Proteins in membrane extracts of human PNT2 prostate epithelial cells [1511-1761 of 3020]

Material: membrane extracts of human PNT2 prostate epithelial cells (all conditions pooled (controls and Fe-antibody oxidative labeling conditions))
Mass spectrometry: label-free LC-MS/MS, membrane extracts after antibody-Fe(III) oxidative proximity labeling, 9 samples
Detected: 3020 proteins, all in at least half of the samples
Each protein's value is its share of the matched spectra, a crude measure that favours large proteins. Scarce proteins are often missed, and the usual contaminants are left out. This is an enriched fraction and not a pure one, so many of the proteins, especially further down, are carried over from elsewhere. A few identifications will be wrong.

1511. SLMAP Sarcolemmal membrane-associated protein [Q14BN4] | 120 ppm, known location: cell membrane and sarcolemma
1512. SNX14 Sorting nexin-14 [Q9Y5W7] | 120 ppm, known location: lysosome and late endosome membrane
1513. KIF2C Kinesin-like protein KIF2C [Q99661] | 120 ppm, known location: cytoplasm and cytoskeleton
1514. VMA12 Vacuolar ATPase assembly protein VMA12 [Q8N511] | 120 ppm, known location: cytoplasmic vesicle and copi-coated vesicle membrane
1515. GNG5 Guanine nucleotide-binding protein G(I)/G(S)/G(O) subunit gamma-5 [P63218] | 120 ppm, known location: cell membrane
1516. ROMO1 Reactive oxygen species modulator 1 [P60602] | 120 ppm, known location: mitochondrion
1517. PCNX3 Pecanex-like protein 3 [Q9H6A9] | 120 ppm, known location: membrane
1518. PWP2 Periodic tryptophan protein 2 homolog [Q15269] | 120 ppm, known location: nucleus and nucleolus
1519. YIPF3 Protein YIPF3 [Q9GZM5] | 120 ppm, known location: cell membrane and cytoplasm
1520. HNRNPF Heterogeneous nuclear ribonucleoprotein F [P52597] | 120 ppm, known location: nucleus and nucleoplasm
1521. PHLDB2 Pleckstrin homology-like domain family B member 2 [Q86SQ0] | 120 ppm, known location: cytoplasm and cell cortex
1522. SIN3A Paired amphipathic helix protein Sin3a [Q96ST3] | 120 ppm, known location: nucleus and nucleolus
1523. SMARCC1 SWI/SNF complex subunit SMARCC1 [Q92922] | 120 ppm, known location: nucleus and cytoplasm
1524. MT-CYB Cytochrome b [P00156] | 120 ppm, known location: mitochondrion
1525. MPDU1 Mannose-P-dolichol utilization defect 1 protein [O75352] | 120 ppm, known location: membrane
1526. COX7A2L Cytochrome c oxidase subunit 7A2-like, mitochondrial [O14548] | 120 ppm, known location: mitochondrion
1527. UPP1 Uridine phosphorylase 1 [Q16831] | 120 ppm
1528. USO1 General vesicular transport factor p115 [O60763] | 120 ppm, known location: cytoplasm and cytosol
1529. RFTN1 Raftlin [Q14699] | 120 ppm, known location: cell membrane and cytoplasm
1530. SNRPD3 Small nuclear ribonucleoprotein Sm D3 [P62318] | 120 ppm, known location: cytoplasm and cytosol
1531. OAT Ornithine aminotransferase, mitochondrial [P04181] | 120 ppm, known location: mitochondrion
1532. ARFGEF2 Brefeldin A-inhibited guanine nucleotide-exchange protein 2 [Q9Y6D5] | 120 ppm, known location: cytoplasm and membrane
1533. FERMT2 Fermitin family homolog 2 [Q96AC1] | 120 ppm, known location: cytoplasm and cell cortex
1534. HDHD5 Haloacid dehalogenase-like hydrolase domain-containing 5 [Q9BXW7] | 120 ppm
1535. HSDL2 Hydroxysteroid dehydrogenase-like protein 2 [Q6YN16] | 120 ppm, known location: peroxisome and mitochondrion
1536. RPL36A Large ribosomal subunit protein eL42 [P83881] | 120 ppm, known location: cytoplasm
1537. TSPAN13 Tetraspanin-13 [O95857] | 120 ppm, known location: membrane
1538. MFN1 Mitofusin-1 [Q8IWA4] | 120 ppm, known location: mitochondrion and cytoplasm
1539. SF3A2 Splicing factor 3A subunit 2 [Q15428] | 120 ppm, known location: nucleus
1540. BASP1 Brain acid soluble protein 1 [P80723] | 120 ppm, known location: cell membrane and cell projection
1541. DHX29 ATP-dependent RNA helicase DHX29 [Q7Z478] | 120 ppm, known location: cytoplasm
1542. SEC23B Protein transport protein Sec23B [Q15437] | 120 ppm, known location: cytoplasmic vesicle and copii-coated vesicle membrane
1543. SLC5A6 Sodium-dependent multivitamin transporter [Q9Y289] | 120 ppm, known location: cell membrane and apical cell membrane
1544. DARS2 Aspartate--tRNA ligase, mitochondrial [Q6PI48] | 120 ppm, known location: mitochondrion
1545. ZDHHC20 Palmitoyltransferase ZDHHC20 [Q5W0Z9] | 120 ppm, known location: Golgi and cell membrane
1546. TMEM106B Transmembrane protein 106B [Q9NUM4] | 120 ppm, known location: late endosome membrane and lysosome
1547. DNAJC1 DnaJ homolog subfamily C member 1 [Q96KC8] | 120 ppm, known location: endoplasmic reticulum and nucleus
1548. HEXB Beta-hexosaminidase subunit beta [P07686] | 120 ppm, known location: lysosome and cytoplasmic vesicle
1549. CERS6 Ceramide synthase 6 [Q6ZMG9] | 120 ppm, known location: endoplasmic reticulum
1550. SERINC3 Serine incorporator 3 [Q13530] | 120 ppm, known location: cell membrane and Golgi
1551. SEPTIN11 Septin-11 [Q9NVA2] | 120 ppm, known location: cytoplasm and cytoskeleton
1552. BTF3 Transcription factor BTF3 [P20290] | 120 ppm, known location: cytoplasm and nucleus
1553. HELZ2 3'-5' exoribonuclease HELZ2 [Q9BYK8] | 120 ppm, known location: cytoplasm
1554. EPHB3 Ephrin type-B receptor 3 [P54753] | 120 ppm, known location: cell membrane and cell projection
1555. MT-ATP8 ATP synthase F(0) complex subunit 8 [P03928] | 120 ppm, known location: mitochondrion
1556. CLIC4 Chloride intracellular channel protein 4 [Q9Y696] | 120 ppm, known location: cytoplasm and cytoskeleton
1557. PROCR Endothelial protein C receptor [Q9UNN8] | 120 ppm, known location: membrane
1558. SLC38A5 Sodium-coupled neutral amino acid transporter 5 [Q8WUX1] | 120 ppm, known location: cell membrane
1559. TRIM25 E3 ubiquitin/ISG15 ligase TRIM25 [Q14258] | 120 ppm, known location: cytoplasm and stress granule
1560. PSMD2 26S proteasome non-ATPase regulatory subunit 2 [Q13200] | 120 ppm
1561. PHGDH D-3-phosphoglycerate dehydrogenase [O43175] | 120 ppm
1562. UBAP2L Ubiquitin-associated protein 2-like [Q14157] | 120 ppm, known location: nucleus and chromosome
1563. DERL2 Derlin-2 [Q9GZP9] | 110 ppm, known location: endoplasmic reticulum
1564. LAMC2 Laminin subunit gamma-2 [Q13753] | 110 ppm, known location: secreted and extracellular space
1565. H1-3 Histone H1.3 [P16402] | 110 ppm, known location: nucleus and chromosome
1566. YWHAE 14-3-3 protein epsilon [P62258] | 110 ppm, known location: nucleus and cytoplasm
1567. DNAJC19 Mitochondrial import inner membrane translocase subunit TIM14 [Q96DA6] | 110 ppm, known location: mitochondrion
1568. TMEM14A Transmembrane protein 14A [Q9Y6G1] | 110 ppm, known location: mitochondrion and endoplasmic reticulum
1569. TJP2 Tight junction protein 2 [Q9UDY2] | 110 ppm, known location: cell junction and adherens junction
1570. VPS53 Vacuolar protein sorting-associated protein 53 homolog [Q5VIR6] | 110 ppm, known location: Golgi and endosome membrane
1571. RPSA Small ribosomal subunit protein uS2 [P08865] | 110 ppm, known location: cell membrane and cytoplasm
1572. POLD1 DNA polymerase delta catalytic subunit [P28340] | 110 ppm, known location: nucleus
1573. PPP2R5D Serine/threonine-protein phosphatase 2A 56 kDa regulatory subunit delta isoform [Q14738] | 110 ppm, known location: cytoplasm and nucleus
1574. RUVBL2 RuvB-like 2 [Q9Y230] | 110 ppm, known location: nucleus and nucleoplasm
1575. NOL7 U3 small nucleolar RNA-associated protein NOL7 [Q9UMY1] | 110 ppm, known location: nucleus and nucleolus
1576. NOL10 Nucleolar protein 10 [Q9BSC4] | 110 ppm, known location: nucleus and nucleolus
1577. ANAPC7 Anaphase-promoting complex subunit 7 [Q9UJX3] | 110 ppm, known location: cytoplasm and cytoskeleton
1578. COX20 Cytochrome c oxidase assembly protein COX20, mitochondrial [Q5RI15] | 110 ppm, known location: mitochondrion
1579. LAMB3 Laminin subunit beta-3 [Q13751] | 110 ppm, known location: secreted and extracellular space
1580. IARS2 Isoleucine--tRNA ligase, mitochondrial [Q9NSE4] | 110 ppm, known location: mitochondrion
1581. VTI1A Vesicle transport through interaction with t-SNAREs homolog 1A [Q96AJ9] | 110 ppm, known location: cytoplasmic vesicle and Golgi
1582. ZDHHC13 Palmitoyltransferase ZDHHC13 [Q8IUH4] | 110 ppm, known location: Golgi and cytoplasmic vesicle membrane
1583. PITRM1 Presequence protease, mitochondrial [Q5JRX3] | 110 ppm, known location: mitochondrion
1584. BCS1L Mitochondrial chaperone BCS1 [Q9Y276] | 110 ppm, known location: mitochondrion
1585. CHST14 Carbohydrate sulfotransferase 14 [Q8NCH0] | 110 ppm, known location: Golgi
1586. AGPAT2 1-acyl-sn-glycerol-3-phosphate acyltransferase beta [O15120] | 110 ppm, known location: endoplasmic reticulum
1587. APOO MICOS complex subunit MIC26 [Q9BUR5] | 110 ppm, known location: mitochondrion and secreted
1588. C1GALT1 Glycoprotein-N-acetylgalactosamine 3-beta-galactosyltransferase 1 [Q9NS00] | 110 ppm, known location: membrane
1589. CTSA Lysosomal protective protein [P10619] | 110 ppm, known location: lysosome
1590. EEF1B2 Elongation factor 1-beta [P24534] | 110 ppm
1591. DNAJB1 DnaJ homolog subfamily B member 1 [P25685] | 110 ppm, known location: cytoplasm and nucleus
1592. HNRNPAB Heterogeneous nuclear ribonucleoprotein A/B [Q99729] | 110 ppm, known location: nucleus and cytoplasm
1593. CYB5A Cytochrome b5 [P00167] | 110 ppm, known location: endoplasmic reticulum and microsome membrane
1594. CHCHD6 MICOS complex subunit MIC25 [Q9BRQ6] | 110 ppm, known location: mitochondrion
1595. ZW10 Centromere/kinetochore protein zw10 homolog [O43264] | 110 ppm, known location: cytoplasm and endoplasmic reticulum
1596. ATP5ME ATP synthase F(0) complex subunit e, mitochondrial [P56385] | 110 ppm, known location: mitochondrion
1597. TMTC3 Protein O-mannosyl-transferase TMTC3 [Q6ZXV5] | 110 ppm, known location: membrane and endoplasmic reticulum
1598. MACROH2A2 Core histone macro-H2A.2 [Q9P0M6] | 110 ppm, known location: nucleus and chromosome
1599. ORC5 Origin recognition complex subunit 5 [O43913] | 110 ppm, known location: nucleus and chromosome
1600. PLXNA1 Plexin-A1 [Q9UIW2] | 110 ppm, known location: cell membrane
1601. SMARCA4 SWI/SNF-related matrix-associated actin-dependent regulator of chromatin subfamily A member 4 [P51532] | 110 ppm, known location: nucleus
1602. NUP88 Nuclear pore complex protein Nup88 [Q99567] | 110 ppm, known location: nucleus and nuclear pore complex
1603. CTDSPL2 CTD small phosphatase-like protein 2 [Q05D32] | 110 ppm
1604. DHX37 Probable ATP-dependent RNA helicase DHX37 [Q8IY37] | 110 ppm, known location: nucleus and nucleolus
1605. EIF2A Eukaryotic translation initiation factor 2A [Q9BY44] | 110 ppm
1606. SMG1 Serine/threonine-protein kinase SMG1 [Q96Q15] | 110 ppm, known location: nucleus and cytoplasm
1607. MPHOSPH10 U3 small nucleolar ribonucleoprotein protein MPP10 [O00566] | 110 ppm, known location: nucleus and nucleolus
1608. GDE1 Glycerophosphodiester phosphodiesterase 1 [Q9NZC3] | 110 ppm, known location: cell membrane and cytoplasmic vesicle membrane
1609. CA9 Carbonic anhydrase 9 [Q16790] | 110 ppm, known location: nucleus and nucleolus
1610. GATAD2B Transcriptional repressor p66-beta [Q8WXI9] | 110 ppm, known location: nucleus and chromosome
1611. NDUFC2 NADH dehydrogenase [ubiquinone] 1 subunit C2 [O95298] | 110 ppm, known location: mitochondrion
1612. PXDN Peroxidasin homolog [Q92626] | 110 ppm, known location: secreted and extracellular space
1613. NAGPA N-acetylglucosamine-1-phosphodiester alpha-N-acetylglucosaminidase [Q9UK23] | 110 ppm, known location: Golgi
1614. RFC4 Replication factor C subunit 4 [P35249] | 110 ppm, known location: nucleus
1615. CAT Catalase [P04040] | 110 ppm, known location: peroxisome
1616. LRRC47 Leucine-rich repeat-containing protein 47 [Q8N1G4] | 110 ppm
1617. TCERG1 Transcription elongation regulator 1 [O14776] | 110 ppm, known location: nucleus
1618. NDUFA10 NADH dehydrogenase [ubiquinone] 1 alpha subcomplex subunit 10, mitochondrial [O95299] | 110 ppm, known location: mitochondrion
1619. NOP14 Nucleolar protein 14 [P78316] | 110 ppm, known location: nucleus and nucleolus
1620. NECTIN2 Nectin-2 [Q92692] | 110 ppm, known location: cell membrane
1621. MRE11 Double-strand break repair protein MRE11 [P49959] | 110 ppm, known location: nucleus and chromosome
1622. PLSCR3 Phospholipid scramblase 3 [Q9NRY6] | 110 ppm, known location: mitochondrion and nucleus
1623. GPX8 Probable glutathione peroxidase 8 [Q8TED1] | 110 ppm, known location: membrane
1624. CHD2 Chromodomain-helicase-DNA-binding protein 2 [O14647] | 110 ppm, known location: nucleus
1625. GNAQ Guanine nucleotide-binding protein G(q) subunit alpha [P50148] | 110 ppm, known location: cell membrane and Golgi
1626. CYBC1 Cytochrome b-245 chaperone 1 [Q9BQA9] | 110 ppm, known location: endoplasmic reticulum
1627. VAC14 Protein VAC14 homolog [Q08AM6] | 110 ppm, known location: endosome membrane and microsome membrane
1628. ATP11A Phospholipid-transporting ATPase IH [P98196] | 110 ppm, known location: cell membrane and early endosome
1629. SDF4 45 kDa calcium-binding protein [Q9BRK5] | 110 ppm, known location: Golgi and cytoplasm
1630. FITM2 Acyl-coenzyme A diphosphatase FITM2 [Q8N6M3] | 110 ppm, known location: endoplasmic reticulum
1631. CD99 CD99 antigen [P14209] | 110 ppm, known location: membrane
1632. B4GALT4 Beta-1,4-galactosyltransferase 4 [O60513] | 110 ppm, known location: Golgi and secreted
1633. MRPL3 Large ribosomal subunit protein uL3m [P09001] | 110 ppm, known location: mitochondrion
1634. CHTF18 Chromosome transmission fidelity protein 18 homolog [Q8WVB6] | 110 ppm, known location: nucleus
1635. NIPSNAP2 Protein NipSnap homolog 2 [O75323] | 110 ppm, known location: mitochondrion
1636. CTSD Cathepsin D [P07339] | 110 ppm, known location: lysosome and melanosome
1637. TAPBPL Tapasin-related protein [Q9BX59] | 110 ppm, known location: cell membrane and endoplasmic reticulum
1638. ARPC1A Actin-related protein 2/3 complex subunit 1A [Q92747] | 110 ppm, known location: cytoplasm and cytoskeleton
1639. SLC39A10 Zinc transporter ZIP10 [Q9ULF5] | 110 ppm, known location: cell membrane and apical cell membrane
1640. SDHC Succinate dehydrogenase cytochrome b560 subunit, mitochondrial [Q99643] | 110 ppm, known location: mitochondrion
1641. MPZL1 Myelin protein zero-like protein 1 [O95297] | 110 ppm, known location: membrane
1642. HLTF Helicase-like transcription factor [Q14527] | 110 ppm, known location: cytoplasm and nucleus
1643. CLCN3 H(+)/Cl(-) exchange transporter 3 [P51790] | 110 ppm, known location: early endosome membrane and late endosome membrane
1644. FANCD2 Fanconi anemia group D2 protein [Q9BXW9] | 110 ppm, known location: nucleus
1645. NUP62 Nuclear pore glycoprotein p62 [P37198] | 110 ppm, known location: nucleus and nuclear pore complex
1646. EXOC5 Exocyst complex component 5 [O00471] | 110 ppm, known location: cytoplasm and midbody
1647. INTS2 Integrator complex subunit 2 [Q9H0H0] | 110 ppm, known location: nucleus and cytoplasm
1648. MARK2 Serine/threonine-protein kinase MARK2 [Q7KZI7] | 110 ppm, known location: cell membrane and cytoplasm
1649. PRR11 Proline-rich protein 11 [Q96HE9] | 110 ppm, known location: cytoplasm and nucleus
1650. SNRPA U1 small nuclear ribonucleoprotein A [P09012] | 110 ppm, known location: nucleus
1651. PTPN23 Tyrosine-protein phosphatase non-receptor type 23 [Q9H3S7] | 110 ppm, known location: nucleus and cytoplasm
1652. PIEZO1 Piezo-type mechanosensitive ion channel component 1 [Q92508] | 110 ppm, known location: endoplasmic reticulum and cell membrane
1653. SLC25A35 Solute carrier family 25 member 35 [Q3KQZ1] | 100 ppm, known location: mitochondrion
1654. ELOVL7 Very long chain fatty acid elongase 7 [A1L3X0] | 100 ppm, known location: endoplasmic reticulum
1655. TIMMDC1 Complex I assembly factor TIMMDC1, mitochondrial [Q9NPL8] | 100 ppm, known location: mitochondrion
1656. UQCR10 Cytochrome b-c1 complex subunit 9 [Q9UDW1] | 100 ppm, known location: mitochondrion
1657. NFXL1 NF-X1-type zinc finger protein NFXL1 [Q6ZNB6] | 100 ppm, known location: membrane
1658. FOCAD Focadhesin [Q5VW36] | 100 ppm, known location: cell junction and focal adhesion
1659. PDHA1 Pyruvate dehydrogenase E1 component subunit alpha, somatic form, mitochondrial [P08559] | 100 ppm, known location: mitochondrion
1660. PSMA3 Proteasome subunit alpha type-3 [P25788] | 100 ppm, known location: cytoplasm and nucleus
1661. SDF2L1 Stromal cell-derived factor 2-like protein 1 [Q9HCN8] | 100 ppm, known location: endoplasmic reticulum
1662. PLD1 Phospholipase D1 [Q13393] | 100 ppm, known location: cytoplasm and perinuclear region
1663. PVR Poliovirus receptor [P15151] | 100 ppm, known location: cell membrane and secreted
1664. IDH3A Isocitrate dehydrogenase [NAD] subunit alpha, mitochondrial [P50213] | 100 ppm, known location: mitochondrion
1665. S100A16 Protein S100-A16 [Q96FQ6] | 100 ppm, known location: nucleus and nucleolus
1666. CUL4B Cullin-4B [Q13620] | 100 ppm, known location: cytoplasm and nucleus
1667. DNAJA2 DnaJ homolog subfamily A member 2 [O60884] | 100 ppm, known location: membrane
1668. NAA25 N-alpha-acetyltransferase 25, NatB auxiliary subunit [Q14CX7] | 100 ppm, known location: cytoplasm
1669. DGAT1 Diacylglycerol O-acyltransferase 1 [O75907] | 100 ppm, known location: endoplasmic reticulum
1670. MYO9B Unconventional myosin-IXb [Q13459] | 100 ppm, known location: cytoplasm and cell cortex
1671. RNF121 E3 ubiquitin ligase RNF121 [Q9H920] | 100 ppm, known location: endoplasmic reticulum
1672. SF3A3 Splicing factor 3A subunit 3 [Q12874] | 100 ppm, known location: nucleus
1673. PBRM1 Protein polybromo-1 [Q86U86] | 100 ppm, known location: nucleus
1674. COA3 Cytochrome c oxidase assembly factor 3 homolog, mitochondrial [Q9Y2R0] | 100 ppm, known location: mitochondrion
1675. ARVCF Splicing regulator ARVCF [O00192] | 100 ppm, known location: cell junction and adherens junction
1676. ORMDL2 ORM1-like protein 2 [Q53FV1] | 100 ppm, known location: endoplasmic reticulum
1677. RFC1 Replication factor C subunit 1 [P35251] | 100 ppm, known location: nucleus
1678. GSK3B Glycogen synthase kinase-3 beta [P49841] | 100 ppm, known location: cytoplasm and nucleus
1679. S100A6 Protein S100-A6 [P06703] | 100 ppm, known location: nucleus and cytoplasm
1680. MARS1 Methionine--tRNA ligase, cytoplasmic [P56192] | 100 ppm, known location: cytoplasm and cytosol
1681. NR3C1 Glucocorticoid receptor [P04150] | 100 ppm, known location: cytoplasm and nucleus
1682. HERC2 E3 ubiquitin-protein ligase HERC2 [O95714] | 100 ppm, known location: cytoplasm and cytoskeleton
1683. MXRA7 Matrix-remodeling-associated protein 7 [P84157] | 100 ppm, known location: membrane
1684. PYGL Glycogen phosphorylase, liver form [P06737] | 100 ppm, known location: cytoplasm and cytosol
1685. LITAF Lipopolysaccharide-induced tumor necrosis factor-alpha factor [Q99732] | 100 ppm, known location: cytoplasm and nucleus
1686. MRPL53 Large ribosomal subunit protein mL53 [Q96EL3] | 100 ppm, known location: mitochondrion
1687. TMEM87B Transmembrane protein 87B [Q96K49] | 100 ppm, known location: Golgi
1688. YIF1B Protein YIF1B [Q5BJH7] | 100 ppm, known location: endoplasmic reticulum and Golgi
1689. TGOLN2 Trans-Golgi network integral membrane protein 2 [O43493] | 100 ppm, known location: cell membrane and Golgi
1690. SLC16A2 Monocarboxylate transporter 8 [P36021] | 100 ppm, known location: cell membrane and apical cell membrane
1691. GLS Glutaminase kidney isoform, mitochondrial [O94925] | 100 ppm, known location: mitochondrion and cytoplasm
1692. B3GAT3 Galactosylgalactosylxylosylprotein 3-beta-glucuronosyltransferase 3 [O94766] | 100 ppm, known location: Golgi
1693. MED14 Mediator of RNA polymerase II transcription subunit 14 [O60244] | 100 ppm, known location: nucleus
1694. STXBP3 Syntaxin-binding protein 3 [O00186] | 100 ppm, known location: cytoplasm and cytosol
1695. PFN1 Profilin-1 [P07737] | 100 ppm, known location: cytoplasm and cytoskeleton
1696. FRYL Protein furry homolog-like [O94915] | 99 ppm
1697. WDR12 Ribosome biogenesis protein WDR12 [Q9GZL7] | 99 ppm, known location: nucleus and nucleolus
1698. PLCD3 1-phosphatidylinositol 4,5-bisphosphate phosphodiesterase delta-3 [Q8N3E9] | 99 ppm, known location: membrane and cytoplasm
1699. SELENOI Ethanolaminephosphotransferase 1 [Q9C0D9] | 99 ppm, known location: endoplasmic reticulum
1700. ENPP4 Bis(5'-adenosyl)-triphosphatase ENPP4 [Q9Y6X5] | 99 ppm, known location: cell membrane
1701. CRNKL1 Crooked neck-like protein 1 [Q9BZJ0] | 99 ppm, known location: nucleus
1702. PATL1 Protein PAT1 homolog 1 [Q86TB9] | 99 ppm, known location: cytoplasm and p-body
1703. MAP2K2 Dual specificity mitogen-activated protein kinase kinase 2 [P36507] | 98 ppm, known location: cytoplasm and membrane
1704. KRR1 KRR1 small subunit processome component homolog [Q13601] | 98 ppm, known location: nucleus and nucleolus
1705. NDUFB8 NADH dehydrogenase [ubiquinone] 1 beta subcomplex subunit 8, mitochondrial [O95169] | 98 ppm, known location: mitochondrion
1706. PRAF2 PRA1 family protein 2 [O60831] | 98 ppm, known location: endosome membrane
1707. UBE2I SUMO-conjugating enzyme UBC9 [P63279] | 98 ppm, known location: nucleus and cytoplasm
1708. SLC25A29 Mitochondrial basic amino acids transporter [Q8N8R3] | 98 ppm, known location: mitochondrion
1709. MED15 Mediator of RNA polymerase II transcription subunit 15 [Q96RN5] | 98 ppm, known location: cytoplasm and nucleus
1710. CDC73 Parafibromin [Q6P1J9] | 98 ppm, known location: nucleus
1711. DOCK9 Dedicator of cytokinesis protein 9 [Q9BZ29] | 98 ppm, known location: endomembrane system
1712. FAM83B Protein FAM83B [Q5T0W9] | 98 ppm, known location: cytoplasm and membrane
1713. PTK2 Focal adhesion kinase 1 [Q05397] | 97 ppm, known location: cell junction and focal adhesion
1714. NMES1 Normal mucosa of esophagus-specific gene 1 protein [Q9C002] | 97 ppm, known location: nucleus
1715. KIDINS220 Kinase D-interacting substrate of 220 kDa [Q9ULH0] | 97 ppm, known location: membrane and late endosome
1716. HFE Hereditary hemochromatosis protein [Q30201] | 97 ppm, known location: cell membrane
1717. THRAP3 Thyroid hormone receptor-associated protein 3 [Q9Y2W1] | 97 ppm, known location: nucleus and nucleoplasm
1718. PTCD3 Small ribosomal subunit protein mS39 [Q96EY7] | 97 ppm, known location: mitochondrion
1719. LYPLA1 Acyl-protein thioesterase 1 [O75608] | 96 ppm, known location: cytoplasm and cell membrane
1720. IMP3 U3 small nucleolar ribonucleoprotein protein IMP3 [Q9NV31] | 96 ppm, known location: nucleus and nucleolus
1721. MRPL4 Large ribosomal subunit protein uL4m [Q9BYD3] | 96 ppm, known location: mitochondrion
1722. EPHX4 Epoxide hydrolase 4 [Q8IUS5] | 96 ppm, known location: membrane
1723. KPNA3 Importin subunit alpha-4 [O00505] | 96 ppm, known location: cytoplasm and nucleus
1724. ACADVL Very long-chain specific acyl-CoA dehydrogenase, mitochondrial [P49748] | 96 ppm, known location: mitochondrion
1725. SENP3 Sentrin-specific protease 3 [Q9H4L4] | 96 ppm, known location: nucleus and nucleolus
1726. ALG2 Alpha-1,3/1,6-mannosyltransferase ALG2 [Q9H553] | 96 ppm, known location: endoplasmic reticulum
1727. SLC35F2 Solute carrier family 35 member F2 [Q8IXU6] | 95 ppm, known location: membrane
1728. GDI2 Rab GDP dissociation inhibitor beta [P50395] | 95 ppm, known location: cytoplasm and membrane
1729. MTX2 Metaxin-2 [O75431] | 95 ppm, known location: mitochondrion
1730. MRPS7 Small ribosomal subunit protein uS7m [Q9Y2R9] | 95 ppm, known location: mitochondrion
1731. ARV1 Protein ARV1 [Q9H2C2] | 95 ppm, known location: endoplasmic reticulum
1732. SCAF4 SR-related and CTD-associated factor 4 [O95104] | 95 ppm, known location: nucleus
1733. LPCAT4 Lysophospholipid acyltransferase LPCAT4 [Q643R3] | 95 ppm, known location: endoplasmic reticulum
1734. DYNLL1 Dynein light chain 1, cytoplasmic [P63167] | 95 ppm, known location: cytoplasm and cytoskeleton
1735. NIP7 60S ribosome subunit biogenesis protein NIP7 homolog [Q9Y221] | 95 ppm, known location: nucleus and nucleolus
1736. SSRP1 FACT complex subunit SSRP1 [Q08945] | 95 ppm, known location: nucleus and nucleolus
1737. ATXN2L Ataxin-2-like protein [Q8WWM7] | 95 ppm, known location: membrane and cytoplasm
1738. PEX13 Peroxisomal membrane protein PEX13 [Q92968] | 95 ppm, known location: peroxisome
1739. NOM1 Nucleolar MIF4G domain-containing protein 1 [Q5C9Z4] | 95 ppm, known location: nucleus and nucleolus
1740. RASAL2 Ras GTPase-activating protein nGAP [Q9UJF2] | 95 ppm
1741. FBXL6 F-box/LRR-repeat protein 6 [Q8N531] | 95 ppm
1742. ARHGAP1 Rho GTPase-activating protein 1 [Q07960] | 95 ppm, known location: cytoplasm
1743. ERP29 Endoplasmic reticulum resident protein 29 [P30040] | 94 ppm, known location: endoplasmic reticulum and melanosome
1744. RAB3B Ras-related protein Rab-3B [P20337] | 94 ppm, known location: cell membrane and Golgi
1745. DMAC1 Distal membrane-arm assembly complex protein 1 [Q96GE9] | 94 ppm, known location: mitochondrion
1746. CLASP1 CLIP-associating protein 1 [Q7Z460] | 94 ppm, known location: cytoplasm and cytoskeleton
1747. NLRP10 NACHT, LRR and PYD domains-containing protein 10 [Q86W26] | 94 ppm, known location: cytoplasm and cell membrane
1748. CKAP2 Cytoskeleton-associated protein 2 [Q8WWK9] | 94 ppm, known location: cytoplasm and cytoskeleton
1749. RETREG3 Reticulophagy regulator 3 [Q86VR2] | 94 ppm, known location: endoplasmic reticulum
1750. MOSPD2 Motile sperm domain-containing protein 2 [Q8NHP6] | 94 ppm, known location: endoplasmic reticulum
1751. SERINC1 Serine incorporator 1 [Q9NRX5] | 93 ppm, known location: endoplasmic reticulum
1752. CLPB Mitochondrial disaggregase [Q9H078] | 93 ppm, known location: mitochondrion
1753. NDUFB3 NADH dehydrogenase [ubiquinone] 1 beta subcomplex subunit 3 [O43676] | 93 ppm, known location: mitochondrion
1754. TIAL1 Nucleolysin TIAR [Q01085] | 93 ppm, known location: nucleus and cytoplasm
1755. EXT2 Exostosin-2 [Q93063] | 93 ppm, known location: Golgi and endoplasmic reticulum
1756. DAP3 Small ribosomal subunit protein mS29 [P51398] | 93 ppm, known location: mitochondrion
1757. DNM1L Dynamin-1-like protein [O00429] | 93 ppm, known location: cytoplasm and cytosol
1758. RHOC Rho-related GTP-binding protein RhoC [P08134] | 93 ppm, known location: cell membrane and cleavage furrow
1759. UFSP2 Ufm1-specific protease 2 [Q9NUQ7] | 93 ppm, known location: endoplasmic reticulum and cytoplasm
1760. EXOC2 Exocyst complex component 2 [Q96KP1] | 93 ppm, known location: midbody and midbody ring
1761. HELLS Lymphoid-specific helicase [Q9NRZ9] | 92 ppm, known location: nucleus